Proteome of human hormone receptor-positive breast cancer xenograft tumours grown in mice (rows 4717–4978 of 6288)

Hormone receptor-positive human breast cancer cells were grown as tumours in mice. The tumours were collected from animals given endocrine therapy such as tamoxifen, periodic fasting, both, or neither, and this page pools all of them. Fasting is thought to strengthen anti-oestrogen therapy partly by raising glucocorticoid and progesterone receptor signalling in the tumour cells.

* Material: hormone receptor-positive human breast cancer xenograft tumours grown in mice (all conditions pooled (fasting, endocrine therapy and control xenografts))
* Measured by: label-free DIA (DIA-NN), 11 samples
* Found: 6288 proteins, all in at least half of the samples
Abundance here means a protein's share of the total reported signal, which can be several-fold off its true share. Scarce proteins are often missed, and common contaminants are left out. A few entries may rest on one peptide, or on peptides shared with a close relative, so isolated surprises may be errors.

Neural cell adhesion molecule 2 (NCAM2) [O15394]: 9.3 ppm; ATP-dependent RNA helicase DHX33 (DHX33) [Q9H6R0]: 9.3 ppm; Ataxin-1-like (ATXN1L) [P0C7T5]: 9.3 ppm; Hypoxia-inducible factor 1-alpha inhibitor (HIF1AN) [Q9NWT6]: 9.3 ppm; SOSS complex subunit C (INIP) [Q9NRY2]: 9.3 ppm; Peroxidasin homolog (PXDN) [Q92626]: 9.3 ppm; Angiogenic factor with G patch and FHA domains 1 (AGGF1) [Q8N302]: 9.3 ppm; Proteasome assembly chaperone 4 (PSMG4) [Q5JS54]: 9.2 ppm; Peroxisomal membrane protein 4 (PXMP4) [Q9Y6I8]: 9.2 ppm; Inactive glycosyltransferase 25 family member 3 (CERCAM) [Q5T4B2]: 9.2 ppm; Matrilin-2 (MATN2) [O00339]: 9.2 ppm; Uncharacterized protein C14orf119 (C14orf119) [Q9NWQ9]: 9.2 ppm; Cell division cycle protein 16 homolog (CDC16) [Q13042]: 9.2 ppm; 1-phosphatidylinositol 4,5-bisphosphate phosphodiesterase beta-4 (PLCB4) [Q15147]: 9.2 ppm; Protein SSXT (SS18) [Q15532]: 9.2 ppm; Bcl-2 homologous antagonist/killer (BAK1) [Q16611]: 9.2 ppm; Stromal cell-derived factor 2 (SDF2) [Q99470]: 9.2 ppm; Zinc finger protein 559 (ZNF559) [Q9BR84]: 9.2 ppm; Target of Myb1 membrane trafficking protein (TOM1) [O60784]: 9.2 ppm.
Nuclear distribution protein nudE-like 1 (NDEL1/NDE1) [Q9GZM8]: 9.2 ppm; Cytokine receptor-like factor 1 (CRLF1) [O75462]: 9.2 ppm; Proline dehydrogenase 1, mitochondrial (PRODH) [O43272]: 9.2 ppm; Transmembrane 9 superfamily member 4 (TM9SF4) [Q92544]: 9.2 ppm; Ankycorbin (RAI14) [Q9P0K7]: 9.2 ppm; Polycomb complex protein BMI-1 (BMI1) [P35226]: 9.2 ppm; Serine/threonine-protein kinase Chk2 (CHEK2) [O96017]: 9.2 ppm; Rab5 GDP/GTP exchange factor (RABGEF1) [Q9UJ41]: 9.2 ppm; Inhibitor of growth protein 1 (ING1) [Q9UK53]: 9.2 ppm; Nestin (NES) [P48681]: 9.1 ppm; Podocan (PODN) [Q7Z5L7]: 9.1 ppm; Exocyst complex component 6B (EXOC6B) [Q9Y2D4]: 9.1 ppm; G1/S-specific cyclin-D1 (CCND1) [P24385]: 9.1 ppm; TATA-binding protein-associated factor 172 (BTAF1) [O14981]: 9.1 ppm; TBC1 domain family member 4 (TBC1D4) [O60343]: 9.1 ppm; Transmembrane protein 214 (TMEM214) [Q6NUQ4]: 9.1 ppm; Histone-lysine N-methyltransferase SETDB1 (SETDB1) [Q15047]: 9.1 ppm; Nonsense-mediated mRNA decay factor SMG5 (SMG5) [Q9UPR3]: 9.1 ppm; CCR4-NOT transcription complex subunit 10 (CNOT10) [Q9H9A5]: 9.1 ppm.
Tetraspanin-13 (TSPAN13) [O95857]: 9.1 ppm; Origin recognition complex subunit 2 (ORC2) [Q13416]: 9.1 ppm; Methyl-CpG-binding domain protein 1 (MBD1) [Q9UIS9]: 9.1 ppm; Ribosomal RNA processing protein 36 homolog (RRP36) [Q96EU6]: 9 ppm; Protein-lysine N-trimethyltransferase SMYD5 (SMYD5) [Q6GMV2]: 9 ppm; GPN-loop GTPase 1 (GPN1) [Q9HCN4]: 9 ppm; Importin subunit alpha-3 (KPNA4) [O00629]: 9 ppm; Zinc-alpha-2-glycoprotein (AZGP1) [P25311]: 9 ppm; Biogenesis of lysosome-related organelles complex 1 subunit 4 (BLOC1S4) [Q9NUP1]: 9 ppm; Large ribosomal subunit protein mL45 (MRPL45) [Q9BRJ2]: 9 ppm; Protocadherin Fat 1 (FAT1) [Q14517]: 9 ppm; HEAT repeat-containing protein 5B (HEATR5B) [Q9P2D3]: 9 ppm; Ubiquitin-conjugating enzyme E2 Q1 (UBE2Q1) [Q7Z7E8]: 9 ppm; Splicing factor YJU2 (YJU2) [Q9BW85]: 9 ppm; ATP synthase subunit s, mitochondrial (DMAC2L) [Q99766]: 9 ppm; Disintegrin and metalloproteinase domain-containing protein 7 (ADAM7) [Q9H2U9]: 9 ppm; Gasdermin-D (GSDMD) [P57764]: 9 ppm; Phosphatidate cytidylyltransferase 2 (CDS2) [O95674]: 9 ppm; PAX-interacting protein 1 (PAXIP1) [Q6ZW49]: 9 ppm.
Elongator complex protein 4 (ELP4) [Q96EB1]: 9 ppm; Zinc finger protein 888 (ZNF888/ZNF813/ZNF845/…) [P0CJ79]: 9 ppm; Leucine-rich repeat and calponin homology domain-containing protein 4 (LRCH4) [O75427]: 9 ppm; Aryl hydrocarbon receptor nuclear translocator (ARNT) [P27540]: 8.9 ppm; RecQ-mediated genome instability protein 2 (RMI2) [Q96E14]: 8.9 ppm; TBC1 domain family member 22A (TBC1D22A) [Q8WUA7]: 8.9 ppm; Corepressor interacting with RBPJ 1 (CIR1) [Q86X95]: 8.9 ppm; PDZ domain-containing protein 11 (PDZD11) [Q5EBL8]: 8.9 ppm; Solute carrier family 12 member 4 (SLC12A4) [Q9UP95]: 8.9 ppm; Centrosomal protein of 170 kDa (CEP170) [Q5SW79]: 8.9 ppm; Ubiquitin carboxyl-terminal hydrolase 11 (USP11) [P51784]: 8.9 ppm; Peregrin (BRPF1) [P55201]: 8.9 ppm; Semaphorin-4B (SEMA4B) [Q9NPR2]: 8.9 ppm, found in 10 of 11; Glutaminyl-peptide cyclotransferase-like protein (QPCTL) [Q9NXS2]: 8.9 ppm; Aftiphilin (AFTPH) [Q6ULP2]: 8.9 ppm; tRNA-dihydrouridine(20) synthase [NAD(P)+]-like (DUS2) [Q9NX74]: 8.9 ppm; WD repeat-containing protein 74 (WDR74) [Q6RFH5]: 8.9 ppm; Microtubule-associated tumor suppressor candidate 2 (MTUS2) [Q5JR59]: 8.8 ppm; Mediator of RNA polymerase II transcription subunit 15 (MED15) [Q96RN5]: 8.8 ppm.
Vesicle transport through interaction with t-SNAREs homolog 1A (VTI1A) [Q96AJ9]: 8.8 ppm; Centrosomal protein of 55 kDa (CEP55) [Q53EZ4]: 8.8 ppm; Alpha-1,3-mannosyl-glycoprotein 2-beta-N-acetylglucosaminyltransferase (MGAT1) [P26572]: 8.8 ppm, found in 9 of 11; Neural cell adhesion molecule L1 (L1CAM) [P32004]: 8.8 ppm, found in 10 of 11; Nucleoporin NUP188 (NUP188) [Q5SRE5]: 8.8 ppm; Alpha-synuclein (SNCA) [P37840]: 8.8 ppm, found in 9 of 11; AarF domain-containing protein kinase 1 (ADCK1) [Q86TW2]: 8.8 ppm; NHS-like protein 3 (NHSL3) [Q9P206]: 8.8 ppm; Matrix metalloproteinase-14 (MMP14) [P50281]: 8.8 ppm; Ubiquinone biosynthesis protein COQ9, mitochondrial (COQ9) [O75208]: 8.8 ppm; Kinetochore-associated protein DSN1 homolog (DSN1) [Q9H410]: 8.8 ppm; Protein CutA (CUTA) [O60888]: 8.8 ppm; RCC1-like G exchanging factor-like protein (RCC1L) [Q96I51]: 8.8 ppm; Hematopoietic lineage cell-specific protein (HCLS1) [P14317]: 8.8 ppm; G patch domain-containing protein 1 (GPATCH1) [Q9BRR8]: 8.8 ppm; Ras-related protein Rab-24 (RAB24) [Q969Q5]: 8.8 ppm; Fas apoptotic inhibitory molecule 1 (FAIM) [Q9NVQ4]: 8.8 ppm; Probable ATP-dependent RNA helicase DDX59 (DDX59) [Q5T1V6]: 8.8 ppm; Large ribosomal subunit protein bL33m (MRPL33) [O75394]: 8.8 ppm.
DnaJ homolog subfamily B member 4 (DNAJB4) [Q9UDY4]: 8.8 ppm; Protein ecdysoneless homolog (ECD) [O95905]: 8.8 ppm; pre-mRNA 3' end processing protein WDR33 (WDR33) [Q9C0J8]: 8.8 ppm; Ribosome-releasing factor 2, mitochondrial (GFM2) [Q969S9]: 8.8 ppm; Importin-8 (IPO8) [O15397]: 8.8 ppm; Epidermal growth factor receptor kinase substrate 8 (EPS8) [Q12929]: 8.8 ppm; Phosphatidylinositol 3,4,5-trisphosphate 3-phosphatase and dual-specificity protein phosphatase PTEN (PTEN) [P60484]: 8.8 ppm; Interferon-induced protein with tetratricopeptide repeats 2 (IFIT2) [P09913]: 8.8 ppm, found in 10 of 11; Tripartite motif-containing protein 3 (TRIM3) [O75382]: 8.8 ppm; High affinity cationic amino acid transporter 1 (SLC7A1) [P30825]: 8.8 ppm; Branched-chain alpha-ketoacid dehydrogenase kinase (BCKDK) [O14874]: 8.7 ppm; Calmodulin-regulated spectrin-associated protein 2 (CAMSAP2) [Q08AD1]: 8.7 ppm; High mobility group protein 20A (HMG20A) [Q9NP66]: 8.7 ppm; Homer protein homolog 1 (HOMER1/HOMER3) [Q86YM7]: 8.7 ppm; NEDD4-like E3 ubiquitin-protein ligase WWP2 (WWP2) [O00308]: 8.7 ppm; Prothrombin (F2) [P00734]: 8.7 ppm; DNA-binding protein RFX5 (RFX5) [P48382]: 8.7 ppm; DDB1- and CUL4-associated factor 1 (DCAF1) [Q9Y4B6]: 8.7 ppm; Endoplasmic reticulum mannosyl-oligosaccharide 1,2-alpha-mannosidase (MAN1B1) [Q9UKM7]: 8.7 ppm.
BMP-2-inducible protein kinase (BMP2K) [Q9NSY1]: 8.7 ppm; Transcription factor JunB (JUNB) [P17275]: 8.7 ppm; Upstream stimulatory factor 1 (USF1) [P22415]: 8.7 ppm; RalBP1-associated Eps domain-containing protein 1 (REPS1) [Q96D71]: 8.7 ppm; Torsin-1B (TOR1B) [O14657]: 8.7 ppm; Putative neutrophil cytosol factor 1C (NCF1C) [A8MVU1]: 8.7 ppm; Kinetochore-associated protein NSL1 homolog (NSL1) [Q96IY1]: 8.7 ppm; Myocyte-specific enhancer factor 2D (MEF2D) [Q14814]: 8.7 ppm; Intermembrane lipid transfer protein VPS13C (VPS13C) [Q709C8]: 8.7 ppm; Ras-related protein Rab-27A (RAB27A) [P51159]: 8.7 ppm; Calmin (CLMN) [Q96JQ2]: 8.7 ppm; Guanine nucleotide-binding protein subunit alpha-11 (GNA11) [P29992]: 8.7 ppm; Fibronectin type III domain-containing protein 3B (FNDC3B) [Q53EP0]: 8.7 ppm; Centromere protein S (CENPS) [Q8N2Z9]: 8.7 ppm; AP-3 complex subunit sigma-2 (AP3S2) [P59780]: 8.7 ppm, found in 9 of 11; Kinesin-like protein KIF3A (KIF3A) [Q9Y496]: 8.6 ppm; Integrator complex subunit 2 (INTS2) [Q9H0H0]: 8.6 ppm; Mothers against decapentaplegic homolog 2 (SMAD2) [Q15796]: 8.6 ppm; Ephrin type-A receptor 3 (EPHA3/EPHA4) [P29320]: 8.6 ppm.
Mitofusin-1 (MFN1) [Q8IWA4]: 8.6 ppm; POZ-, AT hook-, and zinc finger-containing protein 1 (PATZ1) [Q9HBE1]: 8.6 ppm; Rho GTPase-activating protein 18 (ARHGAP18) [Q8N392]: 8.6 ppm; Putative RNA-binding protein 15B (RBM15B/RBM15) [Q8NDT2]: 8.6 ppm; GRB2-associated and regulator of MAPK protein 1 (GAREM1) [Q9H706]: 8.6 ppm, found in 8 of 11; Bone morphogenetic protein 1 (BMP1) [P13497]: 8.6 ppm, found in 10 of 11; Induced myeloid leukemia cell differentiation protein Mcl-1 (MCL1) [Q07820]: 8.6 ppm; Dipeptidyl peptidase 9 (DPP9) [Q86TI2]: 8.6 ppm; Carbonic anhydrase 2 (CA2) [P00918]: 8.6 ppm; Mediator of RNA polymerase II transcription subunit 1 (MED1) [Q15648]: 8.6 ppm; Neogenin (NEO1) [Q92859]: 8.6 ppm; Signal-transducing adaptor protein 2 (STAP2) [Q9UGK3]: 8.6 ppm; Vesicle transport protein SFT2C (SFT2D3) [Q587I9]: 8.6 ppm; Transportin-3 (TNPO3) [Q9Y5L0]: 8.6 ppm; CCR4-NOT transcription complex subunit 4 (CNOT4) [O95628]: 8.5 ppm; [Pyruvate dehydrogenase (acetyl-transferring)] kinase isozyme 1, mitochondrial (PDK1) [Q15118]: 8.5 ppm; Disks large homolog 5 (DLG5) [Q8TDM6]: 8.5 ppm; EF-hand calcium-binding domain-containing protein 4A (CRACR2B) [Q8N4Y2]: 8.5 ppm, found in 10 of 11; Uncharacterized protein KIAA0513 (KIAA0513) [O60268]: 8.5 ppm.
Leucine--tRNA ligase, mitochondrial (LARS2) [Q15031]: 8.5 ppm; Ubiquinone biosynthesis O-methyltransferase, mitochondrial (COQ3) [Q9NZJ6]: 8.5 ppm, found in 10 of 11; Cytospin-B (SPECC1) [Q5M775]: 8.5 ppm; D-aminoacyl-tRNA deacylase 2 (DTD2) [Q96FN9]: 8.5 ppm; BTB/POZ domain-containing protein KCTD3 (KCTD3) [Q9Y597]: 8.5 ppm; STING ER exit protein (STEEP1) [Q9H5V9]: 8.5 ppm; Small ribosomal subunit protein uS17m (MRPS17) [Q9Y2R5]: 8.5 ppm; Zinc-regulated GTPase metalloprotein activator 1B (ZNG1B) [Q8IUF1]: 8.5 ppm; Rho GTPase-activating protein 45 (ARHGAP45) [Q92619]: 8.5 ppm; Iron-sulfur cluster co-chaperone protein HscB (HSCB) [Q8IWL3]: 8.5 ppm; Fermitin family homolog 3 (FERMT3) [Q86UX7]: 8.5 ppm; Acyl-CoA dehydrogenase family member 10 (ACAD10) [Q6JQN1]: 8.5 ppm; Ferredoxin-2, mitochondrial (FDX2) [Q6P4F2]: 8.5 ppm; Choline dehydrogenase, mitochondrial (CHDH) [Q8NE62]: 8.5 ppm; Axin interactor, dorsalization-associated protein (AIDA) [Q96BJ3]: 8.5 ppm; Laminin subunit alpha-4 (LAMA4) [Q16363]: 8.5 ppm; Zinc finger protein 148 (ZNF148) [Q9UQR1]: 8.5 ppm; RILP-like protein 1 (RILPL1) [Q5EBL4]: 8.5 ppm, found in 10 of 11; Kinesin-like protein KIF16B (KIF16B) [Q96L93]: 8.5 ppm.
DnaJ homolog subfamily C member 12 (DNAJC12) [Q9UKB3]: 8.5 ppm; G2/mitotic-specific cyclin-B2 (CCNB2) [O95067]: 8.5 ppm; Nonsense-mediated mRNA decay factor SMG8 (SMG8) [Q8ND04]: 8.4 ppm; Regulatory-associated protein of mTOR (RPTOR) [Q8N122]: 8.4 ppm; Estradiol 17-beta-dehydrogenase 11 (HSD17B11) [Q8NBQ5]: 8.4 ppm; Protein N-lysine methyltransferase METTL21D (VCPKMT) [Q9H867]: 8.4 ppm; Oxidoreductase NAD-binding domain-containing protein 1 (OXNAD1) [Q96HP4]: 8.4 ppm; Misshapen-like kinase 1 (MINK1) [Q8N4C8]: 8.4 ppm; Cytochrome c oxidase assembly factor 6 homolog (COA6) [Q5JTJ3]: 8.4 ppm; Protein TANC1 (TANC1) [Q9C0D5]: 8.4 ppm; Galectin-related protein (LGALSL) [Q3ZCW2]: 8.4 ppm; Zinc finger protein 384 (ZNF384) [Q8TF68]: 8.4 ppm; Tax1-binding protein 1 (TAX1BP1) [Q86VP1]: 8.4 ppm; Vacuolar protein sorting-associated protein 26B (VPS26B) [Q4G0F5]: 8.4 ppm; S-methyl-5'-thioadenosine phosphorylase (MTAP) [Q13126]: 8.4 ppm; Membrane-associated phosphatidylinositol transfer protein 1 (PITPNM1) [O00562]: 8.4 ppm; A disintegrin and metalloproteinase with thrombospondin motifs 2 (ADAMTS2) [O95450]: 8.4 ppm; N-alpha-acetyltransferase 38, NatC auxiliary subunit (NAA38) [Q9BRA0]: 8.4 ppm; Putative ATP-dependent RNA helicase DHX57 (DHX57) [Q6P158]: 8.3 ppm.
Target of EGR1 protein 1 (TOE1) [Q96GM8]: 8.3 ppm; Glucocorticoid modulatory element-binding protein 1 (GMEB1) [Q9Y692]: 8.3 ppm; Tyrosine-protein kinase JAK1 (JAK1) [P23458]: 8.3 ppm; Calretinin (CALB2) [P22676]: 8.3 ppm, found in 7 of 11; Menin (MEN1) [O00255]: 8.3 ppm; Condensin-2 complex subunit D3 (NCAPD3) [P42695]: 8.3 ppm; Glycogen phosphorylase, muscle form (PYGM) [P11217]: 8.3 ppm, found in 10 of 11; MIF4G domain-containing protein (MIF4GD) [A9UHW6]: 8.2 ppm; Fos-related antigen 2 (FOSL2) [P15408]: 8.2 ppm; Zinc finger protein 574 (ZNF574) [Q6ZN55]: 8.2 ppm; 5-taurinomethyluridine-[tRNA] synthase subunit GTPB3, mitochondrial (GTPBP3) [Q969Y2]: 8.2 ppm; Nucleoside diphosphate kinase homolog 7 (NME7) [Q9Y5B8]: 8.2 ppm; RWD domain-containing protein 1 (RWDD1) [Q9H446]: 8.2 ppm; Major facilitator superfamily domain-containing protein 6 (MFSD6) [Q6ZSS7]: 8.2 ppm; Cyclin-dependent kinase 7 (CDK7) [P50613]: 8.2 ppm; Polycomb protein EED (EED) [O75530]: 8.2 ppm; E3 ubiquitin-protein ligase ARIH2 (ARIH2) [O95376]: 8.2 ppm; Nucleoporin NDC1 (NDC1) [Q9BTX1]: 8.2 ppm; Deoxyribose-phosphate aldolase (DERA) [Q9Y315]: 8.2 ppm.
Pre-mRNA-splicing factor CWC22 homolog (CWC22) [Q9HCG8]: 8.2 ppm; Probable glutathione peroxidase 8 (GPX8) [Q8TED1]: 8.2 ppm; Zinc finger protein 668 (ZNF668) [Q96K58]: 8.2 ppm; Spindlin-1 (SPIN1) [Q9Y657]: 8.2 ppm; Phagosome assembly factor 1 (PHAF1) [Q9BSU1]: 8.1 ppm, found in 10 of 11; Tetratricopeptide repeat protein 9A (TTC9) [Q92623]: 8.1 ppm; G patch domain-containing protein 8 (GPATCH8) [Q9UKJ3]: 8.1 ppm; CD151 antigen (CD151) [P48509]: 8.1 ppm; Thiol S-methyltransferase TMT1A (TMT1A) [Q9H8H3]: 8.1 ppm; Cytochrome P450 2J2 (CYP2J2) [P51589]: 8.1 ppm, found in 9 of 11; Solute carrier family 35 member F6 (SLC35F6) [Q8N357]: 8.1 ppm; Ataxin-7 (ATXN7) [O15265]: 8.1 ppm; Peroxisomal acyl-coenzyme A oxidase 3 (ACOX3) [O15254]: 8.1 ppm; SWI/SNF-related matrix-associated actin-dependent regulator of chromatin subfamily D member 1 (SMARCD1) [Q96GM5]: 8.1 ppm; NF-kappa-B inhibitor beta (NFKBIB) [Q15653]: 8.1 ppm; Splicing factor ESS-2 homolog (ESS2) [Q96DF8]: 8.1 ppm; Tandem C2 domains nuclear protein (TC2N) [Q8N9U0]: 8.1 ppm; Large ribosomal subunit protein mL63 (MRPL57) [Q9BQC6]: 8.1 ppm; G-protein coupled receptor-associated protein LMBRD2 (LMBRD2) [Q68DH5]: 8.1 ppm.
Cytokine receptor-like factor 3 (CRLF3) [Q8IUI8]: 8.1 ppm; Homer protein homolog 3 (HOMER3) [Q9NSC5]: 8.1 ppm; Gamma-tubulin complex component 3 (TUBGCP3) [Q96CW5]: 8 ppm; Zinc finger protein 318 (ZNF318) [Q5VUA4]: 8 ppm; Kinesin-like protein KIF21B (KIF21B/KIF21A/KIF27) [O75037]: 8 ppm; CREB-binding protein (CREBBP) [Q92793]: 8 ppm; PR domain zinc finger protein 10 (PRDM10) [Q9NQV6]: 8 ppm; DNA replication ATP-dependent helicase/nuclease DNA2 (DNA2) [P51530]: 8 ppm; Ubiquitin-like protein 7 (UBL7) [Q96S82]: 8 ppm; Receptor-type tyrosine-protein phosphatase kappa (PTPRK) [Q15262]: 8 ppm; Zinc finger HIT domain-containing protein 2 (ZNHIT2) [Q9UHR6]: 8 ppm; Histone-lysine N-methyltransferase NSD3 (NSD3) [Q9BZ95]: 8 ppm; Rab-like protein 2A (RABL2A/RABL2B) [Q9UBK7]: 8 ppm; Origin recognition complex subunit 4 (ORC4) [O43929]: 8 ppm; C-X-C motif chemokine 14 (CXCL14) [O95715]: 8 ppm; Lysosome-associated membrane glycoprotein 2 (LAMP2) [P13473]: 8 ppm; Glutamate receptor ionotropic, delta-2 (GRID2) [O43424]: 8 ppm; Fanconi anemia group I protein (FANCI) [Q9NVI1]: 8 ppm; DNA-directed RNA polymerase III subunit RPC5 (POLR3E) [Q9NVU0]: 8 ppm.
Recombining binding protein suppressor of hairless (RBPJ) [Q06330]: 8 ppm; Zinc finger protein 830 (ZNF830) [Q96NB3]: 8 ppm; Reticulophagy regulator 2 (RETREG2) [Q8NC44]: 8 ppm; E3 ubiquitin-protein ligase RNF185 (RNF185) [Q96GF1]: 8 ppm; TNFAIP3-interacting protein 1 (TNIP1) [Q15025]: 8 ppm; Protein Z-dependent protease inhibitor (SERPINA10) [Q9UK55]: 8 ppm, found in 9 of 11; tRNA-splicing endonuclease subunit Sen15 (TSEN15) [Q8WW01]: 8 ppm; Ral GTPase-activating protein subunit beta (RALGAPB) [Q86X10]: 8 ppm; Zinc finger and BTB domain-containing protein 11 (ZBTB11) [O95625]: 7.9 ppm; Ras-related protein Rap-1A (RAP1A) [P62834]: 7.9 ppm; Integrator complex subunit 10 (INTS10) [Q9NVR2]: 7.9 ppm; Thioredoxin, mitochondrial (TXN2) [Q99757]: 7.9 ppm; MAP kinase-activated protein kinase 3 (MAPKAPK3) [Q16644]: 7.9 ppm; 2-oxoglutarate and iron-dependent oxygenase domain-containing protein 3 (OGFOD3) [Q6PK18]: 7.9 ppm; Archaemetzincin-2 (AMZ2) [Q86W34]: 7.9 ppm.